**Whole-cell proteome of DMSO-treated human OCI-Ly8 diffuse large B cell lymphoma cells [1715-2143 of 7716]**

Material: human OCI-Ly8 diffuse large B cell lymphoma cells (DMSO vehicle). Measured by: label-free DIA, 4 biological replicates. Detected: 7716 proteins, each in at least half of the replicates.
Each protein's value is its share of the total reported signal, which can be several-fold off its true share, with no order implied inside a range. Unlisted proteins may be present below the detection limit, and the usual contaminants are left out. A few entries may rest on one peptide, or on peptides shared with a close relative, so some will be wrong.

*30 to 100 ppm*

| Gene | Accession | Name |
| --- | --- | --- |
| ABCB10 | Q9NRK6 | ATP-binding cassette sub-family B member 10, mitochondrial |
| ABCB6 | Q9NP58 | ATP-binding cassette sub-family B member 6 |
| ABI1 | Q8IZP0 | Abl interactor 1 |
| ACSL1 | P33121 | Long-chain-fatty-acid--CoA ligase 1 |
| ACSL3 | O95573 | Fatty acid CoA ligase Acsl3 |
| ADD1 | P35611 | Alpha-adducin |
| AHCYL2 | Q96HN2 | Adenosylhomocysteinase 3 |
| AK4 | P27144 | Adenylate kinase 4, mitochondrial |
| AKAP13 | Q12802 | A-kinase anchor protein 13 |
| AKAP8 | O43823 | A-kinase anchor protein 8 |
| ALOX5AP | P20292 | Arachidonate 5-lipoxygenase-activating protein |
| ANKHD1 | Q8IWZ3 | Ankyrin repeat and KH domain-containing protein 1 |
| AP1G2 | O75843 | AP-1 complex subunit gamma-like 2 |
| AP1M1 | Q9BXS5 | AP-1 complex subunit mu-1 |
| AP1S1 | P61966 | AP-1 complex subunit sigma-1A |
| AP2B1 | P63010 | AP-2 complex subunit beta |
| AP3B1 | O00203 | AP-3 complex subunit beta-1 |
| AP3D1 | O14617 | AP-3 complex subunit delta-1 |
| AP3S1 | Q92572 | AP-3 complex subunit sigma-1 |
| APBB1IP | Q7Z5R6 | Amyloid beta A4 precursor protein-binding family B member 1-interacting protein |
| APEH | P13798 | Acylamino-acid-releasing enzyme |
| APLP2 | Q06481 | Amyloid beta precursor like protein 2 |
| APMAP | Q9HDC9 | Adipocyte plasma membrane-associated protein |
| APOL2 | Q9BQE5 | Apolipoprotein L2 |
| ARFGAP1 | Q8N6T3 | ADP-ribosylation factor GTPase-activating protein 1 |
| ARFGAP2 | Q8N6H7 | ADP-ribosylation factor GTPase-activating protein 2 |
| ARHGAP15 | Q53QZ3 | Rho GTPase-activating protein 15 |
| ATG3 | Q9NT62 | Ubiquitin-like-conjugating enzyme ATG3 |
| ATL2 | Q8NHH9 | Atlastin-2 |
| ATP2A3 | Q93084 | Sarcoplasmic/endoplasmic reticulum calcium ATPase 3 |
| ATP6V1B2 | P21281 | V-type proton ATPase subunit B, brain isoform |
| ATXN10 | Q9UBB4 | Ataxin-10 |
| AUP1 | Q9Y679 | Lipid droplet-regulating VLDL assembly factor AUP1 |
| AURKB | Q96GD4 | Aurora kinase B |
| BAG6 | P46379 | Large proline-rich protein BAG6 |
| BAX | Q07812 | Apoptosis regulator BAX |
| BCAS2 | O75934 | Pre-mRNA-splicing factor SPF27 |
| BET1 | O15155 | BET1 homolog |
| BID | P55957 | BH3-interacting domain death agonist |
| BLMH | Q13867 | Bleomycin hydrolase |
| BLNK | Q8WV28 | B-cell linker protein |
| C3orf38 | Q5JPI3 | Uncharacterized protein C3orf38 |
| CAB39 | Q9Y376 | Calcium-binding protein 39 |
| CAMK4 | Q16566 | Calcium/calmodulin-dependent protein kinase type IV |
| CASP2 | P42575 | Caspase-2 |
| CASP3 | P42574 | Caspase-3 |
| CBS | P35520 | Cystathionine beta-synthase |
| CBX1 | P83916 | Chromobox protein homolog 1 |
| CCAR1 | Q8IX12 | Cell division cycle and apoptosis regulator protein 1 |
| CD53 | P19397 | Leukocyte surface antigen CD53 |
| CD63 | P08962 | CD63 antigen |
| CDC123 | O75794 | Translation initiation factor eIF2 assembly protein |
| CDC34 | P49427 | Ubiquitin-conjugating enzyme E2 R1 |
| CDK4 | P11802 | Cyclin-dependent kinase 4 |
| CDK6 | Q00534 | Cyclin-dependent kinase 6 |
| CEBPZ | Q03701 | CCAAT/enhancer-binding protein zeta |
| CENPF | P49454 | Centromere protein F |
| CERS2 | Q96G23 | Ceramide synthase 2 |
| CFAP20 | Q9Y6A4 | Cilia- and flagella-associated protein 20 |
| CHD8 | Q9HCK8 | Chromodomain-helicase-DNA-binding protein 8 |
| CHID1 | Q9BWS9 | Chitinase domain-containing protein 1 |
| CHLSN | Q9BRJ6 | Protein cholesin |
| CHMP4A | Q9BY43 | Charged multivesicular body protein 4a |
| CISD1 | Q9NZ45 | CDGSH iron-sulfur domain-containing protein 1 |
| CKAP4 | Q07065 | Cytoskeleton-associated protein 4 |
| CLASP1 | Q7Z460 | CLIP-associating protein 1 |
| CLINT1 | Q14677 | Clathrin interactor 1 |
| CLPX | O76031 | ATP-dependent clpX-like chaperone, mitochondrial |
| CMSS1 | Q9BQ75 | Protein CMSS1 |
| CNNM3 | Q8NE01 | Metal transporter CNNM3 |
| CNP | P09543 | 2',3'-cyclic-nucleotide 3'-phosphodiesterase |
| COPS5 | Q92905 | COP9 signalosome complex subunit 5 |
| COPZ1 | P61923 | Coatomer subunit zeta-1 |
| CORO1B | Q9BR76 | Coronin-1B |
| CPSF3 | Q9UKF6 | Cleavage and polyadenylation specificity factor subunit 3 |
| CRIP1 | P50238 | Cysteine-rich protein 1 |
| CRK | P46108 | Adapter molecule crk |
| CRYBG1 | Q9Y4K1 | Beta/gamma crystallin domain-containing protein 1 |
| CSNK1A1 | P48729 | Casein kinase I isoform alpha |
| CTSD | P07339 | Cathepsin D |
| CUL4A | Q13619 | Cullin-4A |
| CWC22 | Q9HCG8 | Pre-mRNA-splicing factor CWC22 homolog |
| CYB561A3 | Q8NBI2 | Lysosomal membrane ascorbate-dependent ferrireductase CYB561A3 |
| CYB5A | P00167 | Cytochrome b5 |
| CYB5B | O43169 | Cytochrome b5 type B |
| CYBB | P04839 | NADPH oxidase 2 |
| CYP51A1 | Q16850 | Lanosterol 14-alpha demethylase |
| DAP3 | P51398 | Small ribosomal subunit protein mS29 |
| DBI | P07108 | Acyl-CoA-binding protein |
| DCAKD | Q8WVC6 | Dephospho-CoA kinase domain-containing protein |
| DCPS | Q96C86 | m7GpppX diphosphatase |
| DDX10 | Q13206 | Probable ATP-dependent RNA helicase DDX10 |
| DDX20 | Q9UHI6 | Probable ATP-dependent RNA helicase DDX20 |
| DERA | Q9Y315 | Deoxyribose-phosphate aldolase |
| DHX30 | Q7L2E3 | ATP-dependent RNA helicase DHX30 |
| DHX8 | Q14562 | ATP-dependent RNA helicase DHX8 |
| DLG1 | Q12959 | Disks large homolog 1 |
| DNAAF5 | Q86Y56 | Dynein axonemal assembly factor 5 |
| DNAJA3 | Q96EY1 | DnaJ homolog subfamily A member 3, mitochondrial |
| DNAJC12 | Q9UKB3 | DnaJ homolog subfamily C member 12 |
| DNM1L | O00429 | Dynamin-1-like protein |
| DOCK8 | Q8NF50 | Dedicator of cytokinesis protein 8 |
| ECHDC1 | Q9NTX5 | Ethylmalonyl-CoA decarboxylase |
| EFHD2 | Q96C19 | EF-hand domain-containing protein D2 |
| EHD3 | Q9NZN3 | EH domain-containing protein 3 |
| EIF2B2 | P49770 | Translation initiation factor eIF2B subunit beta |
| EIF3M | Q7L2H7 | Eukaryotic translation initiation factor 3 subunit M |
| EMG1 | Q92979 | Ribosomal RNA small subunit methyltransferase NEP1 |
| EPN1 | Q9Y6I3 | Epsin-1 |
| ERH | P84090 | Enhancer of rudimentary homolog |
| ESYT1 | Q9BSJ8 | Extended synaptotagmin-1 |
| FAF2 | Q96CS3 | FAS-associated factor 2 |
| FAM120A | Q9NZB2 | Constitutive coactivator of PPAR-gamma-like protein 1 |
| FASTKD2 | Q9NYY8 | FAST kinase domain-containing protein 2, mitochondrial |
| FBXW11 | Q9UKB1 | F-box/WD repeat-containing protein 11 |
| FDX1 | P10109 | Adrenodoxin, mitochondrial |
| FIGNL1 | Q6PIW4 | Fidgetin-like protein 1 |
| FIP1L1 | Q6UN15 | Pre-mRNA 3'-end-processing factor FIP1 |
| FKBP8 | Q14318 | Peptidyl-prolyl cis-trans isomerase FKBP8 |
| FLNB | O75369 | Filamin-B |
| FLOT2 | Q14254 | Flotillin-2 |
| FRG1 | Q14331 | Protein FRG1 |
| FTL | P02792 | Ferritin light chain |
| FTSJ3 | Q8IY81 | pre-rRNA 2'-O-ribose RNA methyltransferase FTSJ3 |
| FUBP3 | Q96I24 | Far upstream element-binding protein 3 |
| GABARAP | O95166 | Gamma-aminobutyric acid receptor-associated protein |
| GBE1 | Q04446 | 1,4-alpha-glucan-branching enzyme |
| GCDH | Q92947 | Glutaryl-CoA dehydrogenase, mitochondrial |
| GFUS | Q13630 | GDP-L-fucose synthase |
| GMDS | O60547 | GDP-mannose 4,6 dehydratase |
| GMPR2 | Q9P2T1 | GMP reductase 2 |
| GNL3L | Q9NVN8 | Guanine nucleotide-binding protein-like 3-like protein |
| GPALPP1 | Q8IXQ4 | GPALPP motifs-containing protein 1 |
| GPATCH4 | Q5T3I0 | G patch domain-containing protein 4 |
| GPD2 | P43304 | Glycerol-3-phosphate dehydrogenase, mitochondrial |
| GPX1 | P07203 | Glutathione peroxidase 1 |
| GPX4 | P36969 | Phospholipid hydroperoxide glutathione peroxidase GPX4 |
| GRAP | Q13588 | GRB2-related adapter protein |
| GRWD1 | Q9BQ67 | Glutamate-rich WD repeat-containing protein 1 |
| GSPT2 | Q8IYD1 | Eukaryotic peptide chain release factor GTP-binding subunit ERF3B |
| GSR | P00390 | Glutathione reductase, mitochondrial |
| GTF2E1 | P29083 | General transcription factor IIE subunit 1 |
| H1-4 | P10412 | Histone H1.4 |
| HACD3 | Q9P035 | Very-long-chain (3R)-3-hydroxyacyl-CoA dehydratase 3 |
| HDHD3 | Q9BSH5 | Haloacid dehalogenase-like hydrolase domain-containing protein 3 |
| HEATR1 | Q9H583 | HEAT repeat-containing protein 1 |
| HIP1R | O75146 | Huntingtin-interacting protein 1-related protein |
| HP1BP3 | Q5SSJ5 | Heterochromatin protein 1-binding protein 3 |
| HSD17B11 | Q8NBQ5 | Estradiol 17-beta-dehydrogenase 11 |
| HSH2D | Q96JZ2 | Hematopoietic SH2 domain-containing protein |
| HSPB1 | P04792 | Heat shock protein beta-1 |
| HVCN1 | Q96D96 | Voltage-gated hydrogen channel 1 |
| IFIT5 | Q13325 | Interferon-induced protein with tetratricopeptide repeats 5 |
| IMP4 | Q96G21 | U3 small nucleolar ribonucleoprotein protein IMP4 |
| IQGAP2 | Q13576 | Ras GTPase-activating-like protein IQGAP2 |
| IRF3 | Q14653 | Interferon regulatory factor 3 |
| IRF8 | Q02556 | Interferon regulatory factor 8 |
| IRGQ | Q8WZA9 | Immunity-related GTPase family Q protein |
| ISOC1 | Q96CN7 | Isochorismatase domain-containing protein 1 |
| ITGA4 | P13612 | Integrin alpha-4 |
| ITGB1 | P05556 | Integrin beta-1 |
| ITPA | Q9BY32 | Inosine triphosphate pyrophosphatase |
| ITPR1 | Q14643 | Inositol 1,4,5-trisphosphate-gated calcium channel ITPR1 |
| KDM2A | Q9Y2K7 | Lysine-specific demethylase 2A |
| KIF15 | Q9NS87 | Kinesin-like protein KIF15 |
| KIF2C | Q99661 | Kinesin-like protein KIF2C |
| KPNA1 | P52294 | Importin subunit alpha-5 |
| KPNA3 | O00505 | Importin subunit alpha-4 |
| KPNA4 | O00629 | Importin subunit alpha-3 |
| KRI1 | Q8N9T8 | Protein KRI1 homolog |
| LARP7 | Q4G0J3 | La-related protein 7 |
| LIN7C | Q9NUP9 | Protein lin-7 homolog C |
| LITAF | Q99732 | Lipopolysaccharide-induced tumor necrosis factor-alpha factor |
| LNPEP | Q9UIQ6 | Leucyl-cystinyl aminopeptidase |
| LRRC8C | Q8TDW0 | Volume-regulated anion channel subunit LRRC8C |
| LSM7 | Q9UK45 | U6 snRNA-associated Sm-like protein LSm7 |
| M6PR | P20645 | Cation-dependent mannose-6-phosphate receptor |
| MAGED2 | Q9UNF1 | Melanoma-associated antigen D2 |
| MAN1A1 | P33908 | Mannosyl-oligosaccharide 1,2-alpha-mannosidase IA |
| MAP2K4 | P45985 | Dual specificity mitogen-activated protein kinase kinase 4 |
| MAPK3 | P27361 | Mitogen-activated protein kinase 3 |
| MAZ | P56270 | Myc-associated zinc finger protein |
| MCCC1 | Q96RQ3 | Methylcrotonoyl-CoA carboxylase subunit alpha, mitochondrial |
| MDN1 | Q9NU22 | Midasin |
| METAP2 | P50579 | Methionine aminopeptidase 2 |
| METTL1 | Q9UBP6 | tRNA (guanine-N(7)-)-methyltransferase |
| METTL13 | Q8N6R0 | eEF1A lysine and N-terminal methyltransferase |
| METTL5 | Q9NRN9 | rRNA N(6)-adenosine-methyltransferase METTL5 |
| MFAP3 | P55082 | Microfibril-associated glycoprotein 3 |
| MIPEP | Q99797 | Mitochondrial intermediate peptidase |
| MIX23 | Q4VC31 | Protein MIX23 |
| MLEC | Q14165 | Malectin |
| MORF4L1 | Q9UBU8 | Mortality factor 4-like protein 1 |
| MPHOSPH10 | O00566 | U3 small nucleolar ribonucleoprotein protein MPP10 |
| MPST | P25325 | 3-mercaptopyruvate sulfurtransferase |
| MRM3 | Q9HC36 | rRNA methyltransferase 3, mitochondrial |
| MRPL1 | Q9BYD6 | Large ribosomal subunit protein uL1m |
| MRPL13 | Q9BYD1 | Large ribosomal subunit protein uL13m |
| MRPL17 | Q9NRX2 | Large ribosomal subunit protein bL17m |
| MRPL19 | P49406 | Large ribosomal subunit protein bL19m |
| MRPL22 | Q9NWU5 | Large ribosomal subunit protein uL22m |
| MRPL27 | Q9P0M9 | Large ribosomal subunit protein bL27m |
| MRPL28 | Q13084 | Large ribosomal subunit protein bL28m |
| MRPL3 | P09001 | Large ribosomal subunit protein uL3m |
| MRPL34 | Q9BQ48 | Large ribosomal subunit protein bL34m |
| MRPL38 | Q96DV4 | Large ribosomal subunit protein mL38 |
| MRPL43 | Q8N983 | Large ribosomal subunit protein mL43 |
| MRPL51 | Q4U2R6 | Large ribosomal subunit protein mL51 |
| MRPS12 | O15235 | Small ribosomal subunit protein uS12m |
| MRPS14 | O60783 | Small ribosomal subunit protein uS14m |
| MRPS16 | Q9Y3D3 | Small ribosomal subunit protein bS16m |
| MRPS18A | Q9NVS2 | Large ribosomal subunit protein mL66 |
| MRPS22 | P82650 | Small ribosomal subunit protein mS22 |
| MRPS27 | Q92552 | Small ribosomal subunit protein mS27 |
| MRPS33 | Q9Y291 | Small ribosomal subunit protein mS33 |
| MRPS35 | P82673 | Small ribosomal subunit protein mS35 |
| MRPS6 | P82932 | Small ribosomal subunit protein bS6m |
| MRPS7 | Q9Y2R9 | Small ribosomal subunit protein uS7m |
| MRTO4 | Q9UKD2 | mRNA turnover protein 4 homolog |
| MTDH | Q86UE4 | Protein LYRIC |
| MTPAP | Q9NVV4 | Poly(A) RNA polymerase, mitochondrial |
| MTR | Q99707 | Methionine synthase |
| MYO18A | Q92614 | Unconventional myosin-XVIIIa |
| NAPA | P54920 | Alpha-soluble NSF attachment protein |
| NCAPG2 | Q86XI2 | Condensin-2 complex subunit G2 |
| NCF1 | P14598 | Neutrophil cytosol factor 1 |
| NCLN | Q969V3 | BOS complex subunit NCLN |
| NDUFA13 | Q9P0J0 | NADH dehydrogenase [ubiquinone] 1 alpha subcomplex subunit 13 |
| NDUFA2 | O43678 | NADH dehydrogenase [ubiquinone] 1 alpha subcomplex subunit 2 |
| NDUFA6 | P56556 | NADH dehydrogenase [ubiquinone] 1 alpha subcomplex subunit 6 |
| NDUFA8 | P51970 | NADH dehydrogenase [ubiquinone] 1 alpha subcomplex subunit 8 |
| NDUFB5 | O43674 | NADH dehydrogenase [ubiquinone] 1 beta subcomplex subunit 5, mitochondrial |
| NDUFC2 | O95298 | NADH dehydrogenase [ubiquinone] 1 subunit C2 |
| NDUFS1 | P28331 | NADH-ubiquinone oxidoreductase 75 kDa subunit, mitochondrial |
| NDUFS3 | O75489 | NADH dehydrogenase [ubiquinone] iron-sulfur protein 3, mitochondrial |
| NDUFV1 | P49821 | NADH dehydrogenase [ubiquinone] flavoprotein 1, mitochondrial |
| NDUFV2 | P19404 | NADH dehydrogenase [ubiquinone] flavoprotein 2, mitochondrial |
| NIPSNAP3A | Q9UFN0 | Protein NipSnap homolog 3A |
| NKRF | O15226 | NF-kappa-B-repressing factor |
| NOC3L | Q8WTT2 | Nucleolar complex protein 3 homolog |
| NOL10 | Q9BSC4 | Nucleolar protein 10 |
| NOL6 | Q9H6R4 | Nucleolar protein 6 |
| NOL7 | Q9UMY1 | U3 small nucleolar RNA-associated protein NOL7 |
| NOMO1 | Q15155 | BOS complex subunit NOMO1 |
| NOP10 | Q9NPE3 | H/ACA ribonucleoprotein complex subunit 3 |
| NOP16 | Q9Y3C1 | Nucleolar protein 16 |
| NOP53 | Q9NZM5 | Ribosome biogenesis protein NOP53 |
| NSRP1 | Q9H0G5 | Nuclear speckle splicing regulatory protein 1 |
| NT5C3A | Q9H0P0 | Cytosolic 5'-nucleotidase 3A |
| NUDCD1 | Q96RS6 | NudC domain-containing protein 1 |
| NUDT9 | Q9BW91 | ADP-ribose pyrophosphatase, mitochondrial |
| NUFIP2 | Q7Z417 | FMR1-interacting protein NUFIP2 |
| NUP133 | Q8WUM0 | Nuclear pore complex protein Nup133 |
| NUP153 | P49790 | Nuclear pore complex protein Nup153 |
| NUP214 | P35658 | Nuclear pore complex protein Nup214 |
| NUP37 | Q8NFH4 | Nucleoporin Nup37 |
| NXF1 | Q9UBU9 | Nuclear RNA export factor 1 |
| OAT | P04181 | Ornithine aminotransferase, mitochondrial |
| OGA | O60502 | Protein O-GlcNAcase |
| OGFR | Q9NZT2 | Opioid growth factor receptor |
| OSBPL3 | Q9H4L5 | Oxysterol-binding protein-related protein 3 |
| OXA1L | Q15070 | Mitochondrial inner membrane protein OXA1L |
| P0DOX2 | P0DOX2 | Immunoglobulin alpha-2 heavy chain |
| PARP14 | Q460N5 | Protein mono-ADP-ribosyltransferase PARP14 |
| PCBD1 | P61457 | Pterin-4-alpha-carbinolamine dehydratase |
| PCID2 | Q5JVF3 | PCI domain-containing protein 2 |
| PDE12 | Q6L8Q7 | 2',5'-phosphodiesterase 12 |
| PDHX | O00330 | Pyruvate dehydrogenase protein X component, mitochondrial |
| PDS5A | Q29RF7 | Sister chromatid cohesion protein PDS5 homolog A |
| PEX11B | O96011 | Peroxisomal membrane protein 11B |
| PGP | A6NDG6 | Glycerol-3-phosphate phosphatase |
| PHF6 | Q8IWS0 | PHD finger protein 6 |
| PHRF1 | Q9P1Y6 | PHD and RING finger domain-containing protein 1 |
| PHYH | O14832 | Phytanoyl-CoA dioxygenase, peroxisomal |
| PIN4 | Q9Y237 | Peptidyl-prolyl cis-trans isomerase NIMA-interacting 4 |
| PITHD1 | Q9GZP4 | PITH domain-containing protein 1 |
| PITRM1 | Q5JRX3 | Presequence protease, mitochondrial |
| PLK1 | P53350 | Serine/threonine-protein kinase PLK1 |
| PML | P29590 | Protein PML |
| PMM2 | O15305 | Phosphomannomutase 2 |
| PMVK | Q15126 | Phosphomevalonate kinase |
| PNO1 | Q9NRX1 | RNA-binding protein PNO1 |
| POLD2 | P49005 | DNA polymerase delta subunit 2 |
| POLR1B | Q9H9Y6 | DNA-directed RNA polymerase I subunit RPA2 |
| POLR1C | O15160 | DNA-directed RNA polymerases I and III subunit RPAC1 |
| POLR1F | Q3B726 | DNA-directed RNA polymerase I subunit RPA43 |
| POLR2A | P24928 | DNA-directed RNA polymerase II subunit RPB1 |
| POLR2C | P19387 | DNA-directed RNA polymerase II subunit RPB3 |
| POP1 | Q99575 | Ribonucleases P/MRP protein subunit POP1 |
| POR | P16435 | NADPH--cytochrome P450 reductase |
| PPAN | Q9NQ55 | Suppressor of SWI4 1 homolog |
| PPP1R18 | Q6NYC8 | Phostensin |
| PREP | P48147 | Prolyl endopeptidase |
| PRMT3 | O60678 | Protein arginine N-methyltransferase 3 |
| PRP4K | Q13523 | Serine/threonine-protein kinase PRP4 homolog |
| PRRC1 | Q96M27 | Protein PRRC1 |
| PRRC2A | P48634 | Protein PRRC2A |
| PSMF1 | Q92530 | Proteasome inhibitor PI31 subunit |
| PSPC1 | Q8WXF1 | Paraspeckle component 1 |
| PTER | Q96BW5 | N-acetyltaurine hydrolase |
| PTRH2 | Q9Y3E5 | Peptidyl-tRNA hydrolase 2, mitochondrial |
| PUS7 | Q96PZ0 | Pseudouridylate synthase 7 homolog |
| PWP1 | Q13610 | Periodic tryptophan protein 1 homolog |
| QKI | Q96PU8 | KH domain-containing RNA-binding protein QKI |
| QRICH1 | Q2TAL8 | Transcriptional regulator QRICH1 |
| RAB18 | Q9NP72 | Ras-related protein Rab-18 |
| RAB21 | Q9UL25 | Ras-related protein Rab-21 |
| RAB3GAP2 | Q9H2M9 | Rab3 GTPase-activating protein non-catalytic subunit |
| RAD21 | O60216 | Double-strand-break repair protein rad21 homolog |
| RANBP3 | Q9H6Z4 | Ran-binding protein 3 |
| RAP2B | P61225 | Ras-related protein Rap-2b |
| RBM10 | P98175 | RNA-binding protein 10 |
| RBM12 | Q9NTZ6 | RNA-binding protein 12 |
| RBM15 | Q96T37 | RNA-binding protein 15 |
| RBM22 | Q9NW64 | Pre-mRNA-splicing factor RBM22 |
| RBM6 | P78332 | RNA-binding protein 6 |
| RCC1L | Q96I51 | RCC1-like G exchanging factor-like protein |
| RCL1 | Q9Y2P8 | RNA 3'-terminal phosphate cyclase-like protein |
| RFC1 | P35251 | Replication factor C subunit 1 |
| RFC3 | P40938 | Replication factor C subunit 3 |
| RGS10 | O43665 | Regulator of G-protein signaling 10 |
| RIF1 | Q5UIP0 | Telomere-associated protein RIF1 |
| RNF40 | O75150 | E3 ubiquitin-protein ligase BRE1B |
| RRP15 | Q9Y3B9 | RRP15-like protein |
| S100A11 | P31949 | Protein S100-A11 |
| SASH3 | O75995 | SAM and SH3 domain-containing protein 3 |
| SCAF11 | Q99590 | Protein SCAF11 |
| SCD | O00767 | Stearoyl-CoA desaturase |
| SCRN1 | Q12765 | Secernin-1 |
| SDCBP | O00560 | Syntenin-1 |
| SDF4 | Q9BRK5 | 45 kDa calcium-binding protein |
| SDHB | P21912 | Succinate dehydrogenase [ubiquinone] iron-sulfur subunit, mitochondrial |
| SEC23A | Q15436 | Protein transport protein Sec23A |
| SEC23IP | Q9Y6Y8 | SEC23-interacting protein |
| SEC63 | Q9UGP8 | Translocation protein SEC63 homolog |
| SERF2 | P84101 | Small EDRK-rich factor 2 |
| SERINC1 | Q9NRX5 | Serine incorporator 1 |
| SKIC8 | Q9GZS3 | Superkiller complex protein 8 |
| SKP2 | Q13309 | S-phase kinase-associated protein 2 |
| SLC25A10 | Q9UBX3 | Mitochondrial dicarboxylate carrier |
| SLC25A12 | O75746 | Electrogenic aspartate/glutamate antiporter SLC25A12, mitochondrial |
| SLC2A1 | P11166 | Solute carrier family 2, facilitated glucose transporter member 1 |
| SLC35F6 | Q8N357 | Solute carrier family 35 member F6 |
| SLTM | Q9NWH9 | SAFB-like transcription modulator |
| SMARCB1 | Q12824 | SWI/SNF-related matrix-associated actin-dependent regulator of chromatin subfamily B member 1 |
| SMARCD2 | Q92925 | SWI/SNF-related matrix-associated actin-dependent regulator of chromatin subfamily D member 2 |
| SMC1B | Q8NDV3 | Structural maintenance of chromosomes protein 1B |
| SMNDC1 | O75940 | Survival of motor neuron-related-splicing factor 30 |
| SMU1 | Q2TAY7 | WD40 repeat-containing protein SMU1 |
| SNAP23 | O00161 | Synaptosomal-associated protein 23 |
| SNTB1 | Q13884 | Beta-1-syntrophin |
| SNUPN | O95149 | Snurportin-1 |
| SNX1 | Q13596 | Sorting nexin-1 |
| SNX27 | Q96L92 | Sorting nexin-27 |
| SP110 | Q9HB58 | Sp110 nuclear body protein |
| SPAG5 | Q96R06 | Sperm-associated antigen 5 |
| SPAST | Q9UBP0 | Spastin |
| SPC25 | Q9HBM1 | Kinetochore protein Spc25 |
| SRPK1 | Q96SB4 | SRSF protein kinase 1 |
| SSR1 | P43307 | Translocon-associated protein subunit alpha |
| SSR4 | P51571 | Translocon-associated protein subunit delta |
| STAT3 | P40763 | Signal transducer and activator of transcription 3 |
| STK26 | Q9P289 | Serine/threonine-protein kinase 26 |
| STRN | O43815 | Striatin |
| STXBP2 | Q15833 | Syntaxin-binding protein 2 |
| SUGP2 | Q8IX01 | SURP and G-patch domain-containing protein 2 |
| SUPT6H | Q7KZ85 | Transcription elongation factor SPT6 |
| SURF4 | O15260 | Surfeit locus protein 4 |
| SYNJ2BP | P57105 | Synaptojanin-2-binding protein |
| SYPL1 | Q16563 | Synaptophysin-like protein 1 |
| TACO1 | Q9BSH4 | Translational activator of cytochrome c oxidase 1 |
| TAOK3 | Q9H2K8 | Serine/threonine-protein kinase TAO3 |
| TBC1D15 | Q8TC07 | TBC1 domain family member 15 |
| TBC1D5 | Q92609 | TBC1 domain family member 5 |
| TBL3 | Q12788 | Transducin beta-like protein 3 |
| THG1L | Q9NWX6 | Probable tRNA(His) guanylyltransferase |
| THOC2 | Q8NI27 | THO complex subunit 2 |
| THOC7 | Q6I9Y2 | THO complex subunit 7 |
| TIMM21 | Q9BVV7 | Mitochondrial import inner membrane translocase subunit Tim21 |
| TIMM50 | Q3ZCQ8 | Mitochondrial import inner membrane translocase subunit TIM50 |
| TLN2 | Q9Y4G6 | Talin-2 |
| TMED7 | Q9Y3B3 | Transmembrane emp24 domain-containing protein 7 |
| TMEM126A | Q9H061 | Transmembrane protein 126A |
| TMEM245 | Q9H330 | Transmembrane protein 245 |
| TMEM41B | Q5BJD5 | Transmembrane protein 41B |
| TMEM59 | Q9BXS4 | Transmembrane protein 59 |
| TMEM97 | Q5BJF2 | Sigma intracellular receptor 2 |
| TNFAIP8 | O95379 | Tumor necrosis factor alpha-induced protein 8 |
| TNKS1BP1 | Q9C0C2 | 182 kDa tankyrase-1-binding protein |
| TNPO3 | Q9Y5L0 | Transportin-3 |
| TPM1 | P09493 | Tropomyosin alpha-1 chain |
| TRAPPC3 | O43617 | Trafficking protein particle complex subunit 3 |
| TRMT61A | Q96FX7 | tRNA (adenine(58)-N(1))-methyltransferase catalytic subunit TRMT61A |
| TRUB1 | Q8WWH5 | Pseudouridylate synthase TRUB1 |
| TSNAX | Q99598 | Translin-associated protein X |
| TUBGCP2 | Q9BSJ2 | Gamma-tubulin complex component 2 |
| TUT7 | Q5VYS8 | Terminal uridylyltransferase 7 |
| TXNDC12 | O95881 | Thioredoxin domain-containing protein 12 |
| UBA3 | Q8TBC4 | NEDD8-activating enzyme E1 catalytic subunit |
| UBE2G1 | P62253 | Ubiquitin-conjugating enzyme E2 G1 |
| UBE2T | Q9NPD8 | Ubiquitin-conjugating enzyme E2 T |
| UBE2Z | Q9H832 | Ubiquitin-conjugating enzyme E2 Z |
| UBR4 | Q5T4S7 | E3 ubiquitin-protein ligase UBR4 |
| UCHL3 | P15374 | Ubiquitin carboxyl-terminal hydrolase isozyme L3 |
| UQCRH | P07919 | Cytochrome b-c1 complex subunit 6, mitochondrial |
| URB2 | Q14146 | Unhealthy ribosome biogenesis protein 2 homolog |
| USP10 | Q14694 | Ubiquitin carboxyl-terminal hydrolase 10 |
| USP39 | Q53GS9 | Ubiquitin carboxyl-terminal hydrolase 39 |
| USP9X | Q93008 | Ubiquitin carboxyl-terminal hydrolase 9X |
| UTP3 | Q9NQZ2 | Something about silencing protein 10 |
| VPS25 | Q9BRG1 | Vacuolar protein-sorting-associated protein 25 |
| VPS26A | O75436 | Vacuolar protein sorting-associated protein 26A |
| VPS51 | Q9UID3 | Vacuolar protein sorting-associated protein 51 homolog |
| WAS | P42768 | Actin nucleation-promoting factor WAS |
| WDHD1 | O75717 | WD repeat and HMG-box DNA-binding protein 1 |
| WDR5 | P61964 | WD repeat-containing protein 5 |
| WDR82 | Q6UXN9 | WD repeat-containing protein 82 |
| WRNIP1 | Q96S55 | ATPase WRNIP1 |
| YEATS2 | Q9ULM3 | YEATS domain-containing protein 2 |
| YLPM1 | P49750 | YLP motif-containing protein 1 |
| YTHDC2 | Q9H6S0 | 3'-5' RNA helicase YTHDC2 |
| ZC3H18 | Q86VM9 | Zinc finger CCCH domain-containing protein 18 |
| ZC3H7A | Q8IWR0 | Zinc finger CCCH domain-containing protein 7A |
| ZFR | Q96KR1 | Zinc finger RNA-binding protein |
| ZMAT2 | Q96NC0 | Zinc finger matrin-type protein 2 |
| ZMPSTE24 | O75844 | CAAX prenyl protease 1 homolog |
| ZNF326 | Q5BKZ1 | DBIRD complex subunit ZNF326 |
| ZW10 | O43264 | Centromere/kinetochore protein zw10 homolog |
| ZYX | Q15942 | Zyxin |